== Proteins biotinylated by TurboID-tagged tepsin (TgTEP) in Toxoplasma gondii tachyzoites after 30 min of biotin ==

TgTEP is the Toxoplasma version of tepsin, an accessory protein of adaptor complex 4 that sits at the trans-Golgi and is needed for transport to the plant-like vacuole. TgTEP was fused to TurboID, a promiscuous biotin ligase that tags proteins within a few nanometres. Parasites were given biotin for 30 minutes, and biotinylated proteins were captured on streptavidin beads. Untagged parental parasites treated the same way serve as the control.

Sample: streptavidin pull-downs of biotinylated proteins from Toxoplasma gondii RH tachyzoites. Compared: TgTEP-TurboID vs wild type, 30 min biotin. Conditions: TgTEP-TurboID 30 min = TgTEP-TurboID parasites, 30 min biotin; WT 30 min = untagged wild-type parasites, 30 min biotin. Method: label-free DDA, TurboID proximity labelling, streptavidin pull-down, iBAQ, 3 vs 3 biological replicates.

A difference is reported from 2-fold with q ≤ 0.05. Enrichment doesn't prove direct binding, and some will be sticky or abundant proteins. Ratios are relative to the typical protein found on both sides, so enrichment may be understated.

Of 243 proteins compared, 80 were enriched.

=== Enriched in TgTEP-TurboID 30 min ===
{"gene name": "TGGT1_301410", "protein": "ENTH domain-containing protein", "fold change": "570x"}
{"gene name": "TGGT1_231640", "protein": "Alveolin domain containing intermediate filament IMC1", "fold change": "570x"}
{"gene name": "TGGT1_216000", "protein": "Alveolin domain containing intermediate filament IMC3", "fold change": "210x"}
{"gene name": "TGGT1_220270", "protein": "Alveolin domain containing intermediate filament IMC6", "fold change": "170x"}
{"gene name": "TGGT1_230210", "protein": "Alveolin domain containing intermediate filament IMC10", "fold change": "160x"}
{"gene name": "TGGT1_293360", "protein": "Uncharacterized protein", "fold change": "110x"}
{"gene name": "TGGT1_311230", "protein": "Transmembrane protein", "fold change": "100x"}
{"gene name": "TGGT1_230940", "protein": "Uncharacterized protein", "fold change": "77x"}
{"gene name": "TGGT1_293180", "protein": "NADP-specific glutamate dehydrogenase", "fold change": "64x"}
{"gene name": "TGGT1_230160", "protein": "RRM domain-containing protein", "fold change": "63x"}
{"gene name": "TGGT1_232340", "protein": "Protein phosphatase 2C domain-containing protein", "fold change": "56x"}
{"gene name": "TGGT1_202500", "protein": "GAPM1a", "fold change": "50x"}
{"gene name": "TGGT1_259630", "protein": "Uncharacterized protein", "fold change": "44x"}
{"gene name": "TGGT1_258410", "protein": "Photosensitized INA-labeled protein PHIL1", "fold change": "39x"}
{"gene name": "TGGT1_231630", "protein": "Alveolin domain containing intermediate filament IMC4", "fold change": "38x"}
{"gene name": "TGGT1_253440", "protein": "Putative cell-cycle-associated protein kinase SRPK", "fold change": "38x"}
{"gene name": "TGGT1_217510", "protein": "Inner membrane complex protein 19", "fold change": "37x"}
{"gene name": "TGGT1_214180", "protein": "ENTH domain-containing protein", "fold change": "28x"}
{"gene name": "TGGT1_244470", "protein": "Uncharacterized protein", "fold change": "24x"}
{"gene name": "TGGT1_240220", "protein": "Uncharacterized protein", "fold change": "20x"}
{"gene name": "TGGT1_222220", "protein": "Alveolin domain containing intermediate filament IMC7", "fold change": "18x"}
{"gene name": "TGGT1_271930", "protein": "Inner membrane complex protein 20", "fold change": "18x"}
{"gene name": "TGGT1_237290", "protein": "Uncharacterized protein", "fold change": "16x"}
{"gene name": "TGGT1_213392", "protein": "Surface antigen repeat-containing protein", "fold change": "14x"}
{"gene name": "TGGT1_308860", "protein": "Uncharacterized protein", "fold change": "13x"}
{"gene name": "TGGT1_296010", "protein": "Phosphatidylinositol 3-and 4-kinase", "fold change": "12x"}
{"gene name": "TGGT1_313380", "protein": "Uncharacterized protein", "fold change": "11x"}
{"gene name": "TGGT1_206690", "protein": "Glideosome-associated protein with multiple-membrane spans GAPM2B", "fold change": "11x"}
{"gene name": "TGGT1_232410", "protein": "PDI family protein", "fold change": "10x"}
{"gene name": "TGGT1_313670", "protein": "AP-1 complex subunit gamma", "fold change": "8.5x"}
{"gene name": "TGGT1_219270", "protein": "Multi-pass transmembrane protein", "fold change": "8.2x"}
{"gene name": "TGGT1_292950", "protein": "Uncharacterized protein", "fold change": "8.1x"}
{"gene name": "TGGT1_235340", "protein": "Uncharacterized protein", "fold change": "6.9x"}
{"gene name": "TGGT1_288860", "protein": "RuvB-like helicase", "fold change": "6.3x"}
{"gene name": "TGGT1_266960", "protein": "Tubulin beta chain", "fold change": "5.1x"}
{"gene name": "TGGT1_273760", "protein": "Heat shock protein HSP70", "fold change": "4.5x"}
{"gene name": "TGGT1_228470", "protein": "Ribosomal protein L15", "fold change": "3.6x"}
{"gene name": "TGGT1_313270", "protein": "Uncharacterized protein", "fold change": "3.3x"}
{"gene name": "TGGT1_280560", "protein": "Selenide, water dikinase", "fold change": "2.4x"}

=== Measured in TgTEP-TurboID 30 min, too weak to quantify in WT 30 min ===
{"gene": "TGGT1_258470", "name": "Inner membrane complex protein 24", "replicates detected": "3/3"}
{"gene": "TGGT1_236950", "name": "Uncharacterized protein", "replicates detected": "3/3"}
{"gene": "TGGT1_315750", "name": "Uncharacterized protein", "replicates detected": "3/3"}
{"gene": "TGGT1_226570", "name": "Uncharacterized protein", "replicates detected": "3/3"}
{"gene": "TGGT1_271935", "name": "Uncharacterized protein", "replicates detected": "3/3"}
{"gene": "TGGT1_244380", "name": "Cactin", "replicates detected": "3/3"}
{"gene": "TGGT1_201170", "name": "Uncharacterized protein", "replicates detected": "3/3"}
{"gene": "TGGT1_294610", "name": "Putative histone lysine methyltransferase, SET", "replicates detected": "3/3"}
{"gene": "TGGT1_260825", "name": "Uncharacterized protein", "replicates detected": "3/3"}
{"gene": "TGGT1_271970", "name": "Glideosome-associated protein with multiple-membrane spans GAPM3", "replicates detected": "3/3"}
{"gene": "TGGT1_245560", "name": "Uncharacterized protein", "replicates detected": "3/3"}
{"gene": "TGGT1_260540", "name": "Alveolin domain containing intermediate filament IMC14", "replicates detected": "3/3"}
{"gene": "TGGT1_304670", "name": "Leucine rich repeat-containing protein", "replicates detected": "3/3"}
{"gene": "TGGT1_313790", "name": "CEP44 domain-containing protein", "replicates detected": "3/3"}
{"gene": "TGGT1_313780", "name": "Uncharacterized protein", "replicates detected": "3/3"}
{"gene": "TGGT1_272520", "name": "Uncharacterized protein", "replicates detected": "3/3"}
{"gene": "TGGT1_268630", "name": "YagE family protein", "replicates detected": "3/3"}
{"gene": "TGGT1_264900", "name": "Uncharacterized protein", "replicates detected": "3/3"}
{"gene": "TGGT1_249710", "name": "Parkinson disease 7 domain containing 1 family protein", "replicates detected": "3/3"}
{"gene": "TGGT1_213030", "name": "Clathrin light chain", "replicates detected": "3/3"}
{"gene": "TGGT1_231070", "name": "Protein kinase", "replicates detected": "3/3"}
{"gene": "TGGT1_223420", "name": "DnaJ domain-containing protein", "replicates detected": "3/3"}
{"gene": "TGGT1_225690", "name": "Uncharacterized protein", "replicates detected": "3/3"}
{"gene": "TGGT1_248740", "name": "Uncharacterized protein", "replicates detected": "3/3"}
{"gene": "TGGT1_230230", "name": "Fip1 domain-containing protein", "replicates detected": "3/3"}
{"gene": "TGGT1_239770", "name": "Alveolin domain containing intermediate filament IMC11", "replicates detected": "3/3"}
{"gene": "TGGT1_217890", "name": "Putative alkyl hydroperoxide reductase/ Thiol specific antioxidant/ Mal allergen", "replicates detected": "3/3"}
{"gene": "TGGT1_235690", "name": "Uncharacterized protein", "replicates detected": "3/3"}
{"gene": "TGGT1_286580", "name": "Hydrolase_4 domain-containing protein", "replicates detected": "3/3"}
{"gene": "TGGT1_295360", "name": "Inner membrane complex protein 18", "replicates detected": "3/3"}
{"gene": "TGGT1_243200", "name": "Uncharacterized protein", "replicates detected": "3/3"}
{"gene": "TGGT1_289600", "name": "Heat shock protein HSP29", "replicates detected": "3/3"}
{"gene": "TGGT1_230340", "name": "Uncharacterized protein", "replicates detected": "3/3"}
{"gene": "TGGT1_230850", "name": "Uncharacterized protein", "replicates detected": "3/3"}
{"gene": "TGGT1_224850", "name": "Polyadenylate-binding protein", "replicates detected": "3/3"}
{"gene": "TGGT1_272350", "name": "mRNA export protein", "replicates detected": "3/3"}
{"gene": "TGGT1_283850", "name": "Peptidylprolyl isomerase", "replicates detected": "3/3"}
{"gene": "TGGT1_298610", "name": "GYF domain-containing protein", "replicates detected": "3/3"}
{"gene": "TGGT1_293220", "name": "DHHC zinc finger domain-containing protein", "replicates detected": "3/3"}
{"gene": "TGGT1_238170", "name": "Uncharacterized protein", "replicates detected": "3/3"}
{"gene": "TGGT1_228150", "name": "Uncharacterized protein", "replicates detected": "3/3"}

Besides TgTEP itself, many of the strongest hits are alveolins and other components of the inner membrane complex (IMC1, IMC3, IMC4, IMC6, IMC10, GAPM1a, PHIL1), the flattened membrane sacs and cytoskeletal meshwork beneath the parasite plasma membrane. A second ENTH-domain protein and a phosphatidylinositol kinase are also enriched. Proximity labelling marks proteins that pass near the bait, not only stable binding partners.